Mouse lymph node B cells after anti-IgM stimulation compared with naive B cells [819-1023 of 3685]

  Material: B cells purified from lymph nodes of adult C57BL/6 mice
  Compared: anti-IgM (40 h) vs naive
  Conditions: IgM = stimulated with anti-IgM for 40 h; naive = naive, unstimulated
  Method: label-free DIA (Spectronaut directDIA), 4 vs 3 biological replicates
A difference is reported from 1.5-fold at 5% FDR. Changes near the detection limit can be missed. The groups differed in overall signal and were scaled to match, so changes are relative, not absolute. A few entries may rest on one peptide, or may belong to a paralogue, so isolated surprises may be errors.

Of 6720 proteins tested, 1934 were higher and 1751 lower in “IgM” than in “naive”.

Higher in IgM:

| gene | accession | name | factor | same direction in |
| --- | --- | --- | --- | --- |
| Mrpl57 | Q9CQF8 | Large ribosomal subunit protein mL63 | 4.5-fold | 4/4 |
| Rpl7 | P14148 | Large ribosomal subunit protein uL30 | 4.5-fold | 4/4 |
| Ftsj1 | Q8CBC7 | tRNA (cytidine(32)/guanosine(34)-2'-O)-methyltransferase | 4.5-fold | 4/4 |
| Anapc10 | Q8K2H6 | Anaphase-promoting complex subunit 10 | 4.5-fold | 4/4 |
| Casp3 | P70677 | Caspase-3 | 4.5-fold | 4/4 |
| Clec2i | Q9WVF9 | C-type lectin domain family 2 member I | 4.5-fold | 4/4 |
| Slc33a1 | Q99J27 | Acetyl-coenzyme A transporter 1 | 4.5-fold | 4/4 |
| Atxn10 | P28658 | Ataxin-10 | 4.5-fold | 4/4 |
| Nolc1 | E9Q5C9 | Nucleolar and coiled-body phosphoprotein 1 | 4.5-fold | 4/4 |
| Mdn1 | A2ANY6 | A2Midasin | 4.5-fold | 4/4 |
| Ltv1 | Q6NSQ7 | Protein LTV1 homolog | 4.5-fold | 4/4 |
| Pdcd2l | Q8C5N5 | Programmed cell death protein 2-like | 4.5-fold | 4/4 |
| Idi1 | P58044 | Isopentenyl-diphosphate Delta-isomerase 1 | 4.4-fold | 4/4 |
| Nmt2 | O70311 | Glycylpeptide N-tetradecanoyltransferase 2 | 4.4-fold | 4/4 |
| Hypk | Q9CR41 | Huntingtin-interacting protein K | 4.4-fold | 4/4 |
| Shmt1 | P50431 | Serine hydroxymethyltransferase, cytosolic | 4.4-fold | 4/4 |
| Rpl34 | Q9D1R9 | Large ribosomal subunit protein eL34 | 4.4-fold | 4/4 |
| Rpl27a | P14115 | Large ribosomal subunit protein uL15 | 4.4-fold | 4/4 |
| Traf1 | P39428 | TNF receptor-associated factor 1 | 4.4-fold | 4/4 |
| Mvd | Q99JF5 | Diphosphomevalonate decarboxylase | 4.4-fold | 4/4 |
| Imp3 | Q921Y2 | U3 small nucleolar ribonucleoprotein protein IMP3 | 4.4-fold | 4/4 |
| Dnmt1 | P13864 | DNA (cytosine-5)-methyltransferase 1 | 4.3-fold | 4/4 |
| Ly6e | Q64253 | Lymphocyte antigen 6E | 4.3-fold | 4/4 |
| Mrpl42 | Q9CPV3 | Large ribosomal subunit protein mL42 | 4.3-fold | 4/4 |
| Eef1b | O70251 | Elongation factor 1-beta | 4.3-fold | 4/4 |
| Rab3d | P35276 | Ras-related protein Rab-3D | 4.3-fold | 4/4 |
| E2f4 | Q8R0K9 | Transcription factor E2F4 | 4.3-fold | 4/4 |
| Pld3 | O35405 | 5'-3' exonuclease PLD3 | 4.3-fold | 4/4 |
| Usp33 | Q8R5K2 | Ubiquitin carboxyl-terminal hydrolase 33 | 4.3-fold | 3/3 |
| Tarbp2 | P97473 | RISC-loading complex subunit TARBP2 | 4.3-fold | 4/4 |
| Junb | P09450 | Transcription factor JunB | 4.3-fold | 4/4 |
| Tnrc6a | Q3UHK8 | Trinucleotide repeat-containing gene 6A protein | 4.3-fold | 4/4 |
| Etf1 | Q8BWY3 | Eukaryotic peptide chain release factor subunit 1 | 4.3-fold | 4/4 |
| Gfm1 | Q8K0D5 | Elongation factor G, mitochondrial | 4.3-fold | 4/4 |
| Txndc16 | Q7TN22 | Thioredoxin domain-containing protein 16 | 4.2-fold | 4/4 |
| Sdc4 | O35988 | Syndecan-4 | 4.2-fold | 4/4 |
| Mrps6 | P58064 | Small ribosomal subunit protein bS6m | 4.2-fold | 4/4 |
| Uck2 | Q99PM9 | Uridine-cytidine kinase 2 | 4.2-fold | 4/4 |
| Pfkp | Q9WUA3 | ATP-dependent 6-phosphofructokinase, platelet type | 4.2-fold | 4/4 |
| Ccdc97 | Q9DBT3 | Coiled-coil domain-containing protein 97 | 4.2-fold | 4/4 |
| Prkci | Q62074 | Protein kinase C iota type | 4.2-fold | 4/4 |
| Mien1 | Q9CQ86 | Migration and invasion enhancer 1 | 4.2-fold | 4/4 |
| Fau | P62862 | Ubiquitin-like FUBI-ribosomal protein eS30 fusion protein | 4.2-fold | 4/4 |
| Msto1 | Q2YDW2 | Protein misato homolog 1 | 4.2-fold | 4/4 |
| Slc7a1 | Q09143 | High affinity cationic amino acid transporter 1 | 4.2-fold | 4/4 |
| Cad | B2RQC6 | Multifunctional protein CAD | 4.2-fold | 4/4 |
| Ppat | Q8CIH9 | Amidophosphoribosyltransferase | 4.2-fold | 4/4 |
| Gspt2 | Q149F3 | Eukaryotic peptide chain release factor GTP-binding subunit ERF3B | 4.1-fold | 4/4 |
| Bola3 | Q8CEI1 | BolA-like protein 3 | 4.1-fold | 4/4 |
| Csde1 | Q91W50 | Cold shock domain-containing protein E1 | 4.1-fold | 4/4 |
| Colgalt1 | Q8K297 | Procollagen galactosyltransferase 1 | 4.1-fold | 4/4 |
| Fdps | Q920E5 | Farnesyl pyrophosphate synthase | 4.1-fold | 4/4 |
| Cox10 | Q8CFY5 | Protoheme IX farnesyltransferase, mitochondrial | 4.1-fold | 3/3 |
| Mbnl3 | Q8R003 | Muscleblind-like protein 3 | 4.1-fold | 4/4 |
| Timm21 | Q8CCM6 | Mitochondrial import inner membrane translocase subunit Tim21 | 4.1-fold | 4/4 |
| Rplp1 | P47955 | Large ribosomal subunit protein P1 | 4.1-fold | 4/4 |
| Eif4a1 | P60843 | Eukaryotic initiation factor 4A-I | 4.1-fold | 4/4 |
| Rlim | Q9WTV7 | E3 ubiquitin-protein ligase RLIM | 4.1-fold | 4/4 |
| Lin7c | O88952 | Protein lin-7 homolog C | 4.1-fold | 4/4 |
| Nectin1 | Q9JKF6 | Nectin-1 | 4.1-fold | 4/4 |
| Ccdc167 | Q9D162 | Coiled-coil domain-containing protein 167 | 4.1-fold | 4/4 |
| Clasp1 | Q80TV8 | CLIP-associating protein 1 | 4.1-fold | 4/4 |
| Paics | Q9DCL9 | Bifunctional phosphoribosylaminoimidazole carboxylase/phosphoribosylaminoimidazole succinocarboxamide synthetase | 4.1-fold | 4/4 |
| Znf598 | Q80YR4 | E3 ubiquitin-protein ligase ZNF598 | 4-fold | 4/4 |
| Gphn | Q8BUV3 | Gephyrin | 4-fold | 4/4 |
| Dnajc21 | E9Q8D0 | DnaJ homolog subfamily C member 21 | 4-fold | 4/4 |
| Jak2 | Q62120 | Tyrosine-protein kinase JAK2 | 4-fold | 4/4 |
| Tyw1 | Q8BJM7 | S-adenosyl-L-methionine-dependent tRNA 4-demethylwyosine synthase TYW1 | 4-fold | 4/4 |
| Ampd2 | Q9DBT5 | AMP deaminase 2 | 4-fold | 4/4 |
| Cdc27 | A2A6Q5 | Cell division cycle protein 27 homolog | 4-fold | 4/4 |
| Atp1b3 | P97370 | Sodium/potassium-transporting ATPase subunit beta-3 | 4-fold | 4/4 |
| Metap1 | Q8BP48 | Methionine aminopeptidase 1 | 4-fold | 4/4 |
| Xrcc6 | P23475 | X-ray repair cross-complementing protein 6 | 4-fold | 4/4 |
| Wdr77 | Q99J09 | Methylosome protein WDR77 | 4-fold | 4/4 |
| Bnip3l | Q9Z2F7 | BCL2/adenovirus E1B 19 kDa protein-interacting protein 3-like | 3.9-fold | 3/3 |
| Pus10 | Q9D3U0 | tRNA pseudouridine synthase Pus10 | 3.9-fold | 4/4 |
| Dnajb12 | Q9QYI4 | DnaJ homolog subfamily B member 12 | 3.9-fold | 4/4 |
| Noc3l | Q8VI84 | Nucleolar complex protein 3 homolog | 3.9-fold | 4/4 |
| Rb1 | P13405 | Retinoblastoma-associated protein | 3.9-fold | 4/4 |
| Rpl36a | P83882 | Large ribosomal subunit protein eL42 | 3.9-fold | 4/4 |
| Shmt2 | Q9CZN7 | Serine hydroxymethyltransferase, mitochondrial | 3.9-fold | 4/4 |
| Sppl2a | Q9JJF9 | Signal peptide peptidase-like 2A | 3.9-fold | 4/4 |
| Serbp1 | Q9CY58 | SERPINE1 mRNA-binding protein 1 | 3.9-fold | 4/4 |
| Txn | P10639 | Thioredoxin | 3.9-fold | 4/4 |
| Rgs10 | Q9CQE5 | Regulator of G-protein signaling 10 | 3.9-fold | 4/4 |
| Nadk | P58058 | NAD kinase | 3.8-fold | 4/4 |
| Cers5 | Q9D6K9 | Ceramide synthase 5 | 3.8-fold | 4/4 |
| Marcksl1 | P28667 | MARCKS-related protein | 3.8-fold | 4/4 |
| Gid4 | Q9CPY6 | Glucose-induced degradation protein 4 homolog | 3.8-fold | 4/4 |
| Atp5pf | P97450 | ATP synthase peripheral stalk subunit F6, mitochondrial | 3.8-fold | 4/4 |
| Tmem39b | Q810L4 | Transmembrane protein 39B | 3.8-fold | 4/4 |
| Fam177a1 | Q8BR63 | Protein FAM177A1 | 3.8-fold | 4/4 |
| Fundc2 | Q9D6K8 | FUN14 domain-containing protein 2 | 3.8-fold | 4/4 |
| Rpl35 | Q6ZWV7 | Large ribosomal subunit protein uL29 | 3.8-fold | 4/4 |
| Gca | Q8VC88 | Grancalcin | 3.8-fold | 4/4 |
| Klhl9 | Q6ZPT1 | Kelch-like protein 9 | 3.8-fold | 4/4 |
| Desi1 | Q9CQT7 | Desumoylating isopeptidase 1 | 3.8-fold | 4/4 |

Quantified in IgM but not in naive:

| gene name | accession | protein name | replicates detected |
| --- | --- | --- | --- |
| Ift140 | E9PY46 | Intraflagellar transport protein 140 homolog | 4/4 |
| Gypc | Q78HU7 | Glycophorin-C | 4/4 |
| Ccnd2 | P30280 | G1/S-specific cyclin-D2 | 4/4 |
| Recql4 | Q75NR7 | ATP-dependent DNA helicase Q4 | 4/4 |
| Kdm6b | Q5NCY0 | Lysine-specific demethylase 6B | 4/4 |
| Sgo2a | Q7TSY8 | Shugoshin 2A | 4/4 |
| Cd69 | P37217 | Early activation antigen CD69 | 4/4 |
| Chtf8 | P0CG15 | Chromosome transmission fidelity protein 8 homolog | 4/4 |
| Kif18a | Q91WD7 | Kinesin-like protein KIF18A | 4/4 |
| Sass6 | Q80UK7 | Spindle assembly abnormal protein 6 homolog | 4/4 |

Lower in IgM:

| gene name | accession | name | factor | same direction in |
| --- | --- | --- | --- | --- |
| Ptgr1 | Q91YR9 | Prostaglandin reductase 1 | 5.2-fold | 4/4 |
| Tf | Q921I1 | Serotransferrin | 5.2-fold | 4/4 |
| Otud1 | Q9CUB6 | OTU domain-containing protein 1 | 5.2-fold | 2/2 |
| Snapc1 | Q8K0S9 | snRNA-activating protein complex subunit 1 | 5.2-fold | 3/3 |
| Ubxn6 | Q99PL6 | UBX domain-containing protein 6 | 5.1-fold | 4/4 |
| Snx20 | Q9D2Y5 | Sorting nexin-20 | 5.1-fold | 4/4 |
| Igf2 | P09535 | Insulin-like growth factor 2 | 5.1-fold | 4/4 |
| Scrn3 | Q3TMH2 | Secernin-3 | 5.1-fold | 4/4 |
| Eeig1 | Q78T81 | Early estrogen-induced gene 1 protein | 5.1-fold | 3/3 |
| Rab28 | Q99KL7 | Ras-related protein Rab-28 | 5.1-fold | 2/2 |
| Ifrd1 | P19182 | Interferon-related developmental regulator 1 | 5.1-fold | 4/4 |
| Krt19 | P19001 | Keratin, type I cytoskeletal 19 | 5-fold | 4/4 |
| Nhej1 | Q3KNJ2 | Non-homologous end-joining factor 1 | 5-fold | 4/4 |
| P33monox | Q9DBN4 | Putative monooxygenase p33MONOX | 5-fold | 3/3 |
| Mtrfr | Q80VP5 | Mitochondrial translation release factor in rescue | 5-fold | 4/4 |
| H3-5 | P02301 | Histone H3.3C | 4.9-fold | 3/3 |
| Arsb | P50429 | Arylsulfatase B | 4.9-fold | 3/3 |
| Syk | P48025 | Tyrosine-protein kinase SYK | 4.9-fold | 4/4 |
| Tbck | Q8BM85 | TBC domain-containing protein kinase-like protein | 4.9-fold | 4/4 |
| Il16 | O54824 | Pro-interleukin-16 | 4.9-fold | 4/4 |
| Sfxn3 | Q91V61 | Sideroflexin-3 | 4.9-fold | 4/4 |
| Dipk1a | Q9D6I7 | Divergent protein kinase domain 1A | 4.9-fold | 2/2 |
| Siglec1 | Q62230 | Sialoadhesin | 4.9-fold | 3/3 |
| Hvcn1 | Q3U2S8 | Voltage-gated hydrogen channel 1 | 4.9-fold | 4/4 |
| Cpt1a | P97742 | Carnitine O-palmitoyltransferase 1, liver isoform | 4.9-fold | 4/4 |
| Spp2 | Q8K1I3 | Secreted phosphoprotein 24 | 4.9-fold | 3/3 |
| Nudt8 | Q9CR24 | Mitochondrial coenzyme A diphosphatase NUDT8 | 4.9-fold | 3/3 |
| Gbp4 | A4UUI3 | Guanylate-binding protein 4 | 4.9-fold | 4/4 |
| Rhbdf2 | Q80WQ6 | Inactive rhomboid protein 2 | 4.9-fold | 2/2 |
| Efemp1 | Q8BPB5 | EGF-containing fibulin-like extracellular matrix protein 1 | 4.8-fold | 2/2 |
| Hivep2 | Q3UHF7 | Transcription factor HIVEP2 | 4.8-fold | 2/2 |
| Tab2 | Q99K90 | TGF-beta-activated kinase 1 and MAP3K7-binding protein 2 | 4.8-fold | 4/4 |
| Dguok | Q9QX60 | Deoxyguanosine kinase, mitochondrial | 4.8-fold | 4/4 |
| Dglucy | Q8BH86 | D-glutamate cyclase, mitochondrial | 4.7-fold | 3/3 |
| Rps6kb2 | Q9Z1M4 | Ribosomal protein S6 kinase beta-2 | 4.7-fold | 4/4 |
| Eri1 | Q7TMF2 | 3'-5' exoribonuclease 1 | 4.7-fold | 4/4 |
| Spryd3 | E9Q9B3 | E9Q9SPRY domain containing 3 | 4.7-fold | 4/4 |
| Acss1 | Q99NB1 | Acetyl-coenzyme A synthetase 2-like, mitochondrial | 4.7-fold | 4/4 |
| Rubcn | Q80U62 | Run domain Beclin-1-interacting and cysteine-rich domain-containing protein | 4.7-fold | 4/4 |
| Dennd6a | Q8BH65 | Protein DENND6A | 4.7-fold | 2/2 |
| Lgals8 | Q9JL15 | Galectin-8 | 4.7-fold | 4/4 |
| Ighd | A0A0A6YXD7 | A0A0A6Immunoglobulin heavy constant delta | 4.7-fold | 4/4 |
| Paxx | Q8K0Y7 | Protein PAXX | 4.6-fold | 4/4 |
| Spi1 | P17433 | Transcription factor PU.1 | 4.6-fold | 4/4 |
| Dusp15 | Q8R4V2 | Dual specificity protein phosphatase 15 | 4.6-fold | 4/4 |
| Nudt18 | Q3U2V3 | 8-oxo-dGDP phosphatase NUDT18 | 4.6-fold | 3/3 |
| Rhof | Q8BYP3 | Rho-related GTP-binding protein RhoF | 4.6-fold | 4/4 |
| Rnf169 | E9Q7F2 | E3 ubiquitin-protein ligase RNF169 | 4.6-fold | 2/2 |
| Glyctk | Q8QZY2 | Glycerate kinase | 4.6-fold | 3/3 |
| Gtpbp3 | Q923K4 | 5-taurinomethyluridine-[tRNA] synthase subunit GTPB3, mitochondrial | 4.6-fold | 4/4 |
| Ccdc71 | Q8VEG0 | Coiled-coil domain-containing protein 71 | 4.6-fold | 4/4 |
| Ccdc127 | Q3TC33 | Coiled-coil domain-containing protein 127 | 4.6-fold | 4/4 |
| Calhm2 | Q8VEC4 | Calcium homeostasis modulator protein 2 | 4.6-fold | 4/4 |
| Tmem177 | Q8BPE4 | Transmembrane protein 177 | 4.6-fold | 2/2 |
| Tubgcp6 | G5E8P0 | Gamma-tubulin complex component 6 | 4.5-fold | 4/4 |
| Foxo1 | Q9R1E0 | Forkhead box protein O1 | 4.5-fold | 4/4 |
| Ets1 | P27577 | Protein C-ets-1 | 4.5-fold | 4/4 |
| Pnpla7 | A2AJ88 | Patatin-like phospholipase domain-containing protein 7 | 4.5-fold | 4/4 |
| Wdr81 | Q5ND34 | WD repeat-containing protein 81 | 4.5-fold | 4/4 |
| Ino80 | Q6ZPV2 | Chromatin-remodeling ATPase INO80 | 4.5-fold | 4/4 |
| Entpd5 | Q9WUZ9 | Ectonucleoside triphosphate diphosphohydrolase 5 | 4.5-fold | 4/4 |
| Dap | Q91XC8 | Death-associated protein 1 | 4.5-fold | 4/4 |
| Trim34a | Q99PP6 | E3 ubiquitin-protein ligase TRIM34A | 4.4-fold | 4/4 |
| Rdh12 | Q8BYK4 | Retinol dehydrogenase 12 | 4.4-fold | 4/4 |
| Haao | Q78JT3 | 3-hydroxyanthranilate 3,4-dioxygenase | 4.4-fold | 4/4 |
| Abraxas1 | Q8BPZ8 | BRCA1-A complex subunit Abraxas 1 | 4.4-fold | 4/4 |
| Pibf1 | E9Q6K3 | E9Q6Progesterone immunomodulatory binding factor 1 | 4.4-fold | 3/3 |
| Them4 | Q3UUI3 | Acyl-coenzyme A thioesterase THEM4 | 4.4-fold | 4/4 |
| Plg | P20918 | Plasminogen | 4.4-fold | 4/4 |
| Vim | P20152 | Vimentin | 4.4-fold | 4/4 |
| Kat6a | Q8BZ21 | Histone acetyltransferase KAT6A | 4.4-fold | 4/4 |
| L3mbtl3 | Q8BLB7 | Lethal(3)malignant brain tumor-like protein 3 | 4.4-fold | 4/4 |
| Cxcr5 | Q04683 | C-X-C chemokine receptor type 5 | 4.4-fold | 3/3 |
| Ipo13 | Q8K0C1 | Importin-13 | 4.3-fold | 4/4 |
| Kansl2 | Q8BQR4 | KAT8 regulatory NSL complex subunit 2 | 4.3-fold | 4/4 |
| Fam53c | Q8BXQ8 | Protein FAM53C | 4.3-fold | 3/3 |
| Nedd4l | Q8CFI0 | E3 ubiquitin-protein ligase NEDD4-like | 4.3-fold | 4/4 |
| Arap1 | Q4LDD4 | Arf-GAP with Rho-GAP domain, ANK repeat and PH domain-containing protein 1 | 4.3-fold | 4/4 |
| Ptp4a3 | Q9D658 | Protein tyrosine phosphatase type IVA 3 | 4.3-fold | 4/4 |
| Pml | Q60953 | Protein PML | 4.3-fold | 4/4 |
| Kctd18 | Q6DI85 | Q6Kctd18 protein | 4.3-fold | 2/2 |
| Q9CRW3 | Q9CRW3 | UPF0538 protein C2orf76 homolog | 4.3-fold | 4/4 |
| Kdm2a | P59997 | Lysine-specific demethylase 2A | 4.3-fold | 4/4 |
| Akap13 | E9Q394 | A-kinase anchor protein 13 | 4.3-fold | 4/4 |
| Daxx | O35613 | Death domain-associated protein 6 | 4.3-fold | 4/4 |
| Zc3h12d | Q8BIY3 | Probable ribonuclease ZC3H12D | 4.2-fold | 2/2 |
| Cnst | Q8CBC4 | Consortin | 4.2-fold | 4/4 |
| Dhdh | Q9DBB8 | Trans-1,2-dihydrobenzene-1,2-diol dehydrogenase | 4.2-fold | 4/4 |
| Ptk2b | Q9QVP9 | Protein-tyrosine kinase 2-beta | 4.2-fold | 4/4 |
| H2bc18 | Q64525 | Histone H2B type 2-B | 4.2-fold | 2/2 |
| H1-1 | P43275 | Histone H1.1 | 4.2-fold | 4/4 |
| Gimap1 | P70224 | GTPase IMAP family member 1 | 4.2-fold | 4/4 |
| Ighv3-6 | P18531 | Ig heavy chain V region 3-6 | 4.2-fold | 4/4 |
| Scly | Q9JLI6 | Selenocysteine lyase | 4.2-fold | 4/4 |
| Hmcn1 | D3YXG0 | Hemicentin-1 | 4.2-fold | 2/2 |
| Zc3h12a | Q5D1E7 | Endoribonuclease ZC3H12A | 4.1-fold | 4/4 |
| Usb1 | Q91W78 | U6 snRNA phosphodiesterase 1 | 4.1-fold | 4/4 |
| Afg1l | Q3V384 | AFG1-like ATPase | 4.1-fold | 2/2 |